Mouse liver proteins captured by biotinylated RACK2 (COPB2) versus bare avidin beads in the presence of KIKIC peptide

RACK2 (COPB2) is a coatomer subunit of the COPI vesicle coat and a docking partner for protein kinase C epsilon. KIKIC is a cell-penetrant pentapeptide derived from the PKC epsilon sequence. It carries a KxKxx motif resembling the dilysine ER-retrieval signal and blocks binding between PKC epsilon and RACK2. Biotinylated RACK2 on avidin beads, and beads without RACK2, were incubated with mouse liver lysate in the presence of 10 µM KIKIC, so that the captured proteins could be compared.

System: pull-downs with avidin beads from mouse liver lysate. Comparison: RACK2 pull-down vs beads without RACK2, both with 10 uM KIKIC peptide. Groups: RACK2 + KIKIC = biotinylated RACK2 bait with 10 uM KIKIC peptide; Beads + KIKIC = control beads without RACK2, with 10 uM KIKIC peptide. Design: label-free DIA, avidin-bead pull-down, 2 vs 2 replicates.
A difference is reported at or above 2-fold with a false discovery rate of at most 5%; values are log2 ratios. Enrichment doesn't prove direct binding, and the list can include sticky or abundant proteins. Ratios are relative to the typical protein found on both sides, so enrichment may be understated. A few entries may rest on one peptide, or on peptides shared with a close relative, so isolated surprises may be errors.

Of 3213 proteins compared, 92 were enriched.

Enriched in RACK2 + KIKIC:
Nif3l1 (NIF3-like protein 1): +3.6, q=0.05; Rmdn3 (Regulator of microtubule dynamics protein 3): +3.0, q=0.0002; Dnajc8 (DnaJ homolog subfamily C member 8): +3.0, q=0.01; Rmdn2 (Regulator of microtubule dynamics protein 2): +2.6, q=0.0008; Vapb (Vesicle-associated membrane protein-associated protein B): +2.6, q=0.001; Scyl1 (N-terminal kinase-like protein): +2.6, q=0.0003; Gtf2f1 (General transcription factor IIF subunit 1): +2.6, q=0.02; Vapa (Vesicle-associated membrane protein-associated protein A): +2.4, q=0.0003; Smarce1 (SWI/SNF-related matrix-associated actin-dependent regulator of chromatin subfamily E member 1): +2.2, q=0.02; Pusl1 (tRNA pseudouridine synthase-like 1): +2.2, q=0.01; Xrcc6 (X-ray repair cross-complementing protein 6): +2.0, q=0.01; Copa (Coatomer subunit alpha): +2.0, q=0.003; Sub1 (Activated RNA polymerase II transcriptional coactivator p15): +2.0, q=0.008; Prpf40a (Pre-mRNA-processing factor 40 homolog A): +1.9, q=0.01; Hspbp1 (Hsp70-binding protein 1): +1.9, q=0.009; Atp6ap2 (Renin receptor): +1.9, q=0.006; Arl6ip4 (ADP-ribosylation factor-like protein 6-interacting protein 4): +1.8, q=0.008.
C2cd2 (C2 domain-containing protein 2): +1.8, q=0.008; Cope (Coatomer subunit epsilon): +1.8, q=0.005; Nup43 (Nucleoporin Nup43): +1.7, q=0.02; Fam133b (Protein FAM133B): +1.7, q=0.006; Rbbp6 (E3 ubiquitin-protein ligase RBBP6): +1.7, q=0.009; Dhx36 (ATP-dependent DNA/RNA helicase DHX36): +1.7, q=0.05; Irf7 (Interferon regulatory factor 7): +1.7, q=0.03; Aldoa (Fructose-bisphosphate aldolase A): +1.6, q=0.02; Araf (Serine/threonine-protein kinase A-Raf): +1.6, q=0.004; Mmtag2 (Multiple myeloma tumor-associated protein 2 homolog): +1.6, q=0.03; Gstm7 (Glutathione S-transferase Mu 7): +1.5, q=0.02; Vim (Vimentin): +1.5, q=0.03; Tsen34 (tRNA-splicing endonuclease subunit Sen34): +1.5, q=0.009; Decr1 (2,4-dienoyl-CoA reductase [(3E)-enoyl-CoA-producing], mitochondrial): +1.5, q=0.02; Plekhb2 (Pleckstrin homology domain-containing family B member 2): +1.5, q=0.05; Angptl2 (Angiopoietin-related protein 2): +1.5, q=0.01; H1-4 (Histone H1.4): +1.4, q=0.008.
Exoc3l2: +1.4, q=0.01; Rogdi (Protein rogdi homolog): +1.4, q=0.03; Nhlrc1 (E3 ubiquitin-protein ligase NHLRC1): +1.4, q=0.04; Tcof1 (Treacle protein): +1.4, q=0.01; Ap3d1 (AP-3 complex subunit delta-1): +1.4, q=0.02; Trappc12 (Trafficking protein particle complex subunit 12): +1.4, q=0.008; Tomm40 (Mitochondrial import receptor subunit TOM40 homolog): +1.4, q=0.03; Ap3s1 (AP-3 complex subunit sigma-1): +1.4, q=0.03; Srrm2 (Serine/arginine repetitive matrix protein 2): +1.4, q=0.008; Ighg3: +1.4, q=0.04; Tpr (Nucleoprotein TPR): +1.4, q=0.02; Srrm1 (Serine/arginine repetitive matrix protein 1): +1.3, q=0.03; Zfp446: +1.3, q=0.04; Hsd3b6 (3 beta-hydroxysteroid dehydrogenase/Delta 5-->4-isomerase type 6): +1.3, q=0.03; F11 (Coagulation factor XI): +1.3, q=0.04; Tssc4 (U5 small nuclear ribonucleoprotein TSSC4): +1.3, q=0.03; Pet100 (Protein PET100 homolog, mitochondrial): +1.3, q=0.02.
Mrm2 (rRNA methyltransferase 2, mitochondrial): +1.2, q=0.03; Tfpi2 (Tissue factor pathway inhibitor 2): +1.2, q=0.04; PIERCE2: +1.2, q=0.03; Mib2 (E3 ubiquitin-protein ligase MIB2): +1.2, q=0.03; Ndufa9 (NADH dehydrogenase [ubiquinone] 1 alpha subcomplex subunit 9, mitochondrial): +1.2, q=0.004; Fbxo3 (F-box only protein 3): +1.2, q=0.009; Hsd17b10 (3-hydroxyacyl-CoA dehydrogenase type-2): +1.2, q=0.01; Slc27a2 (Long-chain fatty acid transport protein 2): +1.2, q=0.004; Cwf19l2 (CWF19-like protein 2): +1.2, q=0.009; Pex6 (Peroxisomal ATPase PEX6): +1.2, q=0.01; Pex1 (Peroxisomal ATPase PEX1): +1.2, q=0.01; Ugt3a1 (UDP-glucuronosyltransferase 3A1): +1.2, q=0.01; Lonp2 (Lon protease homolog 2, peroxisomal): +1.2, q=0.009; Tamm41 (Phosphatidate cytidylyltransferase, mitochondrial): +1.2, q=0.03; Rusc2 (AP-4 complex accessory subunit RUSC2): +1.2, q=0.01; Tsc1 (Hamartin): +1.1, q=0.02; Puf60 (Poly(U)-binding-splicing factor PUF60): +1.1, q=0.02.
Lrrc40 (Leucine-rich repeat-containing protein 40): +1.1, q=0.03; Phf20l1 (PHD finger protein 20-like protein 1): +1.1, q=0.009; Hspa2 (Heat shock-related 70 kDa protein 2): +1.1, q=0.008; Trappc8: +1.1, q=0.01; 1700017B05Rik: +1.1, q=0.03; Tubg1 (Tubulin gamma-1 chain): +1.1, q=0.02; Klkb1 (Plasma kallikrein): +1.1, q=0.009; Leng8 (Leukocyte receptor cluster member 8 homolog): +1.1, q=0.02; Ccl9 (C-C motif chemokine 9): +1.1, q=0.04; Rars2 (Probable arginine--tRNA ligase, mitochondrial): +1.1, q=0.01; Lamc1 (Laminin subunit gamma-1): +1.1, q=0.01; Lect2 (Leukocyte cell-derived chemotaxin-2): +1.1, q=0.02; Cryzl2 (Quinone oxidoreductase-like protein 2): +1.1, q=0.009; Arglu1 (Arginine and glutamate-rich protein 1): +1.1, q=0.02; Tubb2a (Tubulin beta-2A chain): +1.1, q=0.008; Tmem11 (Transmembrane protein 11, mitochondrial): +1.1, q=0.01; Abhd18 (Protein ABHD18): +1.0, q=0.009.
Hsd3b5 (NADPH-dependent 3-keto-steroid reductase Hsd3b5): +1.0, q=0.009; Pck2 (Phosphoenolpyruvate carboxykinase [GTP], mitochondrial): +1.0, q=0.03; Son (Protein SON): +1.0, q=0.03; Inhbe (Inhibin beta E chain): +1.0, q=0.02; Frg1 (Protein FRG1): +1.0, q=0.01; Scfd2 (Sec1 family domain-containing protein 2): +1.0, q=0.009; Sycn (Syncollin): +1.0, q=0.04.

With the peptide present, enrichment over empty beads is mostly modest. The clearest enriched proteins relate to membrane trafficking: the ER-anchored VAP proteins Vapa and Vapb, the coatomer subunits Copa and Cope, and the COPI-associated pseudokinase Scyl1. Several nuclear proteins such as Gtf2f1, Smarce1, Sub1 and Xrcc6 also appear, and may be nonspecific background binding.